## Isoprenol exposure in an isoprenol-tolerance strain of Pseudomonas putida KT2440 (HGL0640) grown on glucose (1 to 212 of 424)

Pseudomonas putida KT2440 is a soil bacterium being developed as a host for making isoprenol, a five-carbon alcohol that is a jet-fuel precursor. Isoprenol is toxic to the bacterium at higher levels, and KT2440 can also break it down. Strains derived from KT2440 by adaptive laboratory evolution were selected for tolerance. In this comparison the strain HGL0640 was grown on glucose minimal medium (M9) with or without isoprenol, and whole-cell proteomes were measured.

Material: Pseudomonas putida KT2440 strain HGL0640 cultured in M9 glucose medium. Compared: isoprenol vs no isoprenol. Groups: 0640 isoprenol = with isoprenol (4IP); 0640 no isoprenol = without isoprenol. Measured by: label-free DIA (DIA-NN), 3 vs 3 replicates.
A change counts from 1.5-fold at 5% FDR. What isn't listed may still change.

Of 1925 proteins tested, 202 were higher and 222 lower in “0640 isoprenol” than in “0640 no isoprenol”.

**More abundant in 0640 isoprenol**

| gene name | name | fold change | consistent replicates |
| --- | --- | --- | --- |
| acd | 3-sulfinopropanoyl-CoA desulfinase | 730× | 3/3 |
| calA | Coniferyl alcohol dehydrogenase | 170× | 3/3 |
| fadBA | 3-hydroxyacyl-CoA dehydrogenase type-2 | 150× | 3/3 |
| peaD | Quinohemoprotein amine dehydrogenase, beta subunit | 74× | 3/3 |
| PP_2213 | Acyl-CoA synthetase | 73× | 3/3 |
| PP_4707 | OsmY-related protein | 56× | 3/3 |
| PP_2215 | Acetyl-CoA acetyltransferase | 27× | 3/3 |
| PP_4063 | Long-chain-fatty-acid-CoA ligase | 26× | 3/3 |
| opdC | Histidine-specific outer membrane porin D | 19× | 3/3 |
| PP_5126 | HDOD domain-containing protein | 16× | 3/3 |
| PP_2217 | enoyl-CoA hydratase | 13× | 3/3 |
| ttgR | Probable HTH-type transcriptional regulator TtgR | 11× | 3/3 |
| PP_2059 | UPF0337 protein PP_2059 | 10× | 3/3 |
| xenA | XenA | 7× | 3/3 |
| oprH | Outer membrane protein H1 | 6.5× | 3/3 |
| paaH |  | 6.3× | 3/3 |
| PP_5382 | Exported protein | 6.2× | 3/3 |
| PP_2491 | ThiJ/PfpI family protein | 6× | 3/3 |
| PP_2308 | Acyl-CoA thioesterase II | 5.6× | 3/3 |
| mscMB | Mechanosensing system component YbdG | 5.3× | 3/3 |
| kdpD | histidine kinase | 5.2× | 3/3 |
| phoQ | histidine kinase | 4.9× | 3/3 |
| PP_1359 | Membrane protein FxsA | 4.8× | 3/3 |
| bktB | Beta-ketothiolase BktB | 4.8× | 3/3 |
| mvaB | hydroxymethylglutaryl-CoA lyase | 4.7× | 3/3 |
| PP_2314 | Class I SAM-dependent methyltransferase | 4.7× | 3/3 |
| PP_2628 | Uncharacterized ABC transporter ATP-binding protein HI_1051 | 4.6× | 3/3 |
| phoU | Phosphate-specific transport system accessory protein PhoU | 4.5× | 3/3 |
| phoP | Two component system DNA-binding transcriptional dual regulator | 4.4× | 3/3 |
| PP_2447 | Peptidase C39 family protein | 4.4× | 3/3 |
| bfr-I | Bacterioferritin | 4.3× | 3/3 |
| mmsA-II | methylmalonate-semialdehyde dehydrogenase (CoA acylating) | 4.2× | 3/3 |
| ttgA | Probable efflux pump periplasmic linker TtgA | 4.2× | 3/3 |
| copR |  | 4× | 3/3 |
| PP_1749 | GNAT family acetyltransferase | 3.8× | 3/3 |
| nfxB | HTH-type transcriptional regulator nfxB | 3.8× | 3/3 |
| PP_3761 | histidine kinase | 3.7× | 3/3 |
| ampC | Beta-lactamase | 3.5× | 3/3 |
| hexR | HTH-type transcriptional regulator HexR | 3.5× | 3/3 |
| copB |  | 3.5× | 3/3 |
| acoB | 2-oxoisovalerate dehydrogenase subunit beta | 3.5× | 3/3 |
| yegH | Transporter | 3.4× | 3/3 |
| eco | Ecotin | 3.4× | 3/3 |
| mqo2 | Probable malate:quinone oxidoreductase 2 | 3.4× | 3/3 |
| bfr |  | 3.4× | 3/3 |
| aldA | Aldehyde dehydrogenase | 3.3× | 3/3 |
| hmgB | fumarylacetoacetase | 3.2× | 3/3 |
| PP_4151 | Excisionase domain protein | 3.2× | 3/3 |
| mmsB | 3-hydroxyisobutyrate dehydrogenase | 3.2× | 3/3 |
| fadH | 2,4-dienoyl-CoA reductase | 3.2× | 3/3 |
| mioC |  | 3.1× | 3/3 |
| PP_3758 | histidine kinase | 3.1× | 3/3 |
| PP_1389 | Oxaloacetate decarboxylase | 3.1× | 3/3 |
| ybgJ | Allophanate hydrolase subunit | 3.1× | 3/3 |
| ilvB |  | 3× | 3/3 |
| PP_1502 | OmpA family protein | 2.9× | 3/3 |
| PP_1747 | UPF0270 protein PP_1747 | 2.8× | 3/3 |
| recN | DNA repair protein RecN | 2.8× | 3/3 |
| acdA |  | 2.7× | 3/3 |
| PP_1737 | ABC transporter | 2.7× | 3/3 |
| PP_0347 | Serine/threonine protein kinase | 2.6× | 3/3 |
| PP_3491 | 3-hydroxyisobutyryl-CoA hydrolase | 2.6× | 3/3 |
| cadA-II | P-type Cu(+) transporter | 2.6× | 3/3 |
| PP_5322 | Metal ion transporter | 2.5× | 3/3 |
| ghrB | 2-ketoaldonate reductase / hydroxypyruvate/glyoxylate reductase | 2.5× | 3/3 |
| ilvN |  | 2.5× | 3/3 |
| cadA-III | P-type Zn(2+) transporter | 2.5× | 3/3 |
| glnK | Activator of NRII(GlnL/NtrB) phosphatase | 2.4× | 3/3 |
| greB | Transcription elongation factor GreB | 2.4× | 3/3 |
| gacA |  | 2.4× | 3/3 |
| PP_4817 | MaoC domain protein | 2.4× | 3/3 |
| sodB | Superoxide dismutase [Fe] | 2.4× | 3/3 |
| PP_3106 | Uncharacterized protein | 2.4× | 3/3 |
| PP_1060 | Glutamate synthase, large subunit | 2.4× | 3/3 |
| slyB | Outer membrane lipoprotein | 2.3× | 3/3 |
| ydfG | 3-hydroxy acid dehydrogenase, NADP-dependent / malonic semialdehyde reductase | 2.3× | 3/3 |
| PP_4203 | Electron transfer flavoprotein-ubiquinone oxidoreductase | 2.3× | 3/3 |
| lon-1 |  | 2.3× | 3/3 |
| rnt | Ribonuclease T | 2.2× | 3/3 |
| tatD | Mg-dependent cytoplasmic DNase / RNase | 2.2× | 3/3 |
| PP_3622 | Isoquinoline 1-oxidoreductase, beta subunit | 2.2× | 3/3 |
| glpK | Glycerol kinase | 2.2× | 3/3 |
| PP_0891 | Lipid/polyisoprenoid-binding YceI-like domain-containing protein | 2.2× | 3/3 |

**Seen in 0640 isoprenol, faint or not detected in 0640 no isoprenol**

| gene | description | replicates detected |
| --- | --- | --- |
| peaE | Phenylacetaldehyde dehydrogenase | 3/3 |
| PP_4856 | ferroxidase | 3/3 |
| PP_4470 | Transcriptional regulator (Arc domain-containing) | 3/3 |
| PP_3464 | Alginate export domain-containing protein | 3/3 |
| PP_0797 | DUF2383 domain-containing protein | 3/3 |
| asnB | asparagine synthase (glutamine-hydrolyzing) | 3/3 |
| puuE | Allantoinase | 3/3 |
| iorA-II | Isoquinoline 1-oxidoreductase subunit alpha | 3/3 |
| yehX | Quaternary amine transport ATP-binding protein | 3/3 |
| PP_1516 | RND membrane fusion protein | 3/3 |
| PP_3455 | Multidrug efflux RND membrane fusion protein | 3/3 |
| peaB | Quinohemoprotein amine dehydrogenase modification protein | 3/3 |
| PP_2354 | histidine kinase | 3/3 |
| yjbB | Na+/Pi-cotransporter | 3/3 |
| kdpC | Potassium-transporting ATPase KdpC subunit | 3/3 |
| prr | Gamma-aminobutyraldehyde dehydrogenase | 3/3 |
| benA | Benzoate 1,2-dioxygenase subunit alpha | 3/3 |
| emrA | Multidrug efflux transport system-membrane fusion protein | 3/3 |
| PP_1119 | UPF0225 protein PP_1119 | 3/3 |
| PP_2316 | ABC transporter, permease protein | 3/3 |
| PP_5164 | Penicillin amidase family protein | 3/3 |
| yliI | Aldose sugar dehydrogenase | 3/3 |
| PP_5133 | DUF2868 domain-containing protein | 3/3 |
| bdhA |  | 3/3 |

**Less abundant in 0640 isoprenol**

| gene name | name | fold change | consistent replicates |
| --- | --- | --- | --- |
| PP_2662 | Porin domain-containing protein | 35× | 3/3 |
| fumC-I | Fumarate hydratase class II | 33× | 3/3 |
| kguK | 2-ketogluconokinase | 26× | 3/3 |
| PP_3288 | Universal stress protein family | 22× | 3/3 |
| PP_0860 | Sulfite reductase, flavoprotein component | 18× | 2/2 |
| PP_0914 | cyclic-guanylate-specific phosphodiesterase | 15× | 3/3 |
| ycaC-I | Hydrolase | 13× | 3/3 |
| PP_3232 | Acetyltransferase, GNAT family | 11× | 2/2 |
| fusB | Elongation factor G 2 | 10× | 3/3 |
| exbD | Biopolymer transport protein ExbD | 10× | 2/2 |
| PP_5205 | EVE domain-containing protein | 9.4× | 2/2 |
| PP_0563 | diguanylate cyclase | 9.1× | 2/2 |
| PP_2379 | Cytochrome oxidase biogenesis protein | 8.9× | 2/2 |
| cbcV | Choline / betaine / carnitine ABC transporter-ATP binding subunit | 8.2× | 3/3 |
| sodA | Superoxide dismutase | 8.1× | 2/2 |
| PP_3155 | Metal-pseudopaline receptor CntO | 7.9× | 3/3 |
| livF-II | High-affinity branched-chain amino acid transport ATP-binding protein | 7.8× | 3/3 |
| pydX | dihydrouracil dehydrogenase (NAD(+)) | 7.5× | 3/3 |
| PP_3145 | DUF3313 domain-containing protein | 7.4× | 3/3 |
| PP_4586 | M61 glycyl aminopeptidase | 7.3× | 3/3 |
| PP_5365 | Fatty acid methyltransferase | 7.2× | 3/3 |
| PP_3234 | Heat shock protein, HSP20 family | 7× | 2/2 |
| PP_3382 | Gluconate 2-dehydrogenase cytochrome c subunit | 6.9× | 3/3 |
| PP_0887 | histidine kinase | 6.5× | 2/2 |
| PP_1726 | ABC transporter, periplasmic binding protein | 6.4× | 3/3 |
| hyuC | N-carbamoyl-beta-alanine amidohydrolase/allantoine amidohydrolase 2 | 5.6× | 3/3 |
| acsA1 | Acetyl-coenzyme A synthetase 1 | 5.6× | 3/3 |
| cysP |  | 5.5× | 3/3 |
| pydA | dihydrouracil dehydrogenase (NAD(+)) | 5.5× | 3/3 |
| katA | Catalase | 5.1× | 3/3 |
| aapJ |  | 5.1× | 3/3 |
| tonB | Protein TonB | 5.1× | 2/2 |
| PP_4689 | Heme/hemin ABC transporter, periplasmic heme/hemin-binding protein | 5× | 3/3 |
| pedH | Quinoprotein alcohol dehydrogenase PedH | 4.9× | 3/3 |
| PP_4259 | Iron-sulfur cluster-binding protein | 4.8× | 3/3 |
| PP_5252 | Amidohydrolase 3 domain-containing protein | 4.8× | 3/3 |
| exbB | Biopolymer transport protein ExbB | 4.7× | 3/3 |
| ldhA | D-lactate dehydrogenase | 4.5× | 3/3 |
| PP_2422 | Carboxymuconolactone decarboxylase-like domain-containing protein | 4.5× | 3/3 |
| rbsR | DNA-binding transcriptional repressor | 4.5× | 3/3 |
| lctP |  | 4.5× | 3/3 |
| PP_2678 | Hydrolase | 4.5× | 3/3 |
| pntB | NAD(P) transhydrogenase subunit beta | 4.3× | 3/3 |
| dppA |  | 4.3× | 3/3 |
| mcpA | Methyl-accepting chemotaxis protein McpA | 4.3× | 3/3 |
| cbcX | Choline / betaine / carnitine ABC transporter-substrate binding protein | 4.3× | 3/3 |
| PP_0412 | Polyamine ABC transporter, periplasmic polyamine-binding protein | 4.3× | 3/3 |
| PP_3960 | Transcriptional regulator, TetR family | 4.1× | 3/3 |
| ccoP-II | Cbb3-type cytochrome c oxidase subunit | 4.1× | 3/3 |
| PP_0235 | Peroxidase | 4.1× | 3/3 |
| pedE | Quinoprotein alcohol dehydrogenase PedE | 4× | 3/3 |
| katG | Catalase-peroxidase | 3.9× | 3/3 |
| PP_1153 | Lipoprotein | 3.9× | 3/3 |
| icd | Isocitrate dehydrogenase [NADP] | 3.8× | 3/3 |
| PP_4261 | Cation-transporting P-type ATPase | 3.8× | 3/3 |
| PP_3699 | Uncharacterized protein | 3.7× | 3/3 |
| PP_2677 | Quinoprotein dehydrogenase-associated SoxYZ-like carrier | 3.7× | 3/3 |
| dld2 | D-lactate dehydrogenase (cytochrome) | 3.7× | 3/3 |
| ccoN-I | cytochrome-c oxidase | 3.6× | 3/3 |
| ccoP-I | Cbb3-type cytochrome c oxidase subunit | 3.6× | 3/3 |
| PP_2669 | Outer membrane protein | 3.6× | 3/3 |
| PP_2673 | Pentapeptide repeat family protein | 3.5× | 3/3 |
| cumA | Multicopper oxidase | 3.5× | 3/3 |
| PP_4867 | Branched-chain amino acid ABC transporter, periplasmic amino acid-binding protein (BraC-like) | 3.4× | 3/3 |
| aceA | Isocitrate lyase | 3.4× | 3/3 |
| pydP | PydP transporter, NCS1 nucleoside transporter family | 3.3× | 3/3 |
| ccoO-I | Cytochrome c oxidase subunit, cbb3-type | 3.3× | 3/3 |
| regA | Photosynthetic apparatus regulatory protein RegA | 3.3× | 3/3 |
| arcC | Carbamate kinase | 3.3× | 3/3 |
| lldD | L-lactate dehydrogenase | 3.2× | 3/3 |
| PP_2128 | CheV-like chemotaxis protein | 3.2× | 3/3 |
| patD | Medium chain aldehyde dehydrogenase | 3.2× | 3/3 |
| ssuE | FMN reductase (NADPH) | 3.2× | 2/2 |
| PP_4888 | Methyl-accepting chemotaxis transducer | 3.2× | 3/3 |
| ccoN-II | cytochrome-c oxidase | 3.2× | 3/3 |
| PP_2380 | Transporter | 3.1× | 3/3 |
| PP_5391 | Uncharacterized protein | 3.1× | 3/3 |
| PP_3431 | ThiJ/PfpI family protein | 3× | 3/3 |
| PP_3954 | C4-dicarboxylate ABC transporter | 3× | 2/2 |
| arcA | Arginine deiminase | 3× | 3/3 |
| PP_0765 | Adhesin | 3× | 3/3 |
| fadE | Acyl-coenzyme A dehydrogenase | 3× | 3/3 |
| ydcS | Polyamine ABC transporter, periplasmic polyamine-binding protein | 2.9× | 3/3 |

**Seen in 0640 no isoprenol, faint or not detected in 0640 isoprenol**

| gene | description | replicates detected |
| --- | --- | --- |
| PP_3611 | Uncharacterized protein | 3/3 |
| PP_0350 | Metal-pseudopaline receptor CntO | 3/3 |
| tauD | Alpha-ketoglutarate-dependent taurine dioxygenase | 3/3 |
| PP_3128 | non-specific protein-tyrosine kinase | 3/3 |
| PP_0241 | Transporter | 3/3 |
| hemO | Heme oxygenase | 3/3 |
| rbsD | D-ribose pyranase | 3/3 |
| ctpH | Methyl-accepting chemotaxis protein CtpH | 3/3 |
| PP_1789 | phosphoglycolate phosphatase | 3/3 |
| PP_3289 | Acetyltransferase, GNAT family | 3/3 |
| PP_2381 | Uncharacterized protein | 3/3 |
| PP_1631 | AMP nucleosidase | 3/3 |
| PP_4589 | D-isomer specific 2-hydroxyacid dehydrogenase family protein | 3/3 |
| PP_3528 | Putative aliphatic sulfonates-binding protein | 3/3 |
| PP_4872 | UPF0313 protein PP_4872 | 3/3 |
| fpvA | Outer membrane ferripyoverdine receptor FpvA, TonB-dependent | 3/3 |
| gcvP2 | Glycine dehydrogenase (decarboxylating) 2 | 3/3 |
| PP_1122 | OmpA family protein | 3/3 |
| ssuA | Putative aliphatic sulfonates-binding protein | 3/3 |
| PP_4652 | Membrane protein | 3/3 |
| ppkB | ADP/GDP-polyphosphate phosphotransferase | 3/3 |
| PP_3135 | Glycosyl transferase | 3/3 |

The largest increases fall on acyl-CoA handling enzymes, among them an acyl-CoA dehydrogenase-like desulfinase (acd), a 3-hydroxyacyl-CoA dehydrogenase (fadBA), and an acyl-CoA synthetase and thiolase (PP_2213, PP_2215), plus coniferyl alcohol dehydrogenase (calA). Hydroxymethylglutaryl-CoA lyase (mvaB) and beta-ketothiolase BktB rise more modestly. This fits oxidation of the alcohol and breakdown of its acid through CoA intermediates. Several proteins are seen only with isoprenol, including RND efflux membrane fusion proteins. The PhoPQ two-component system and outer membrane protein OprH also increase.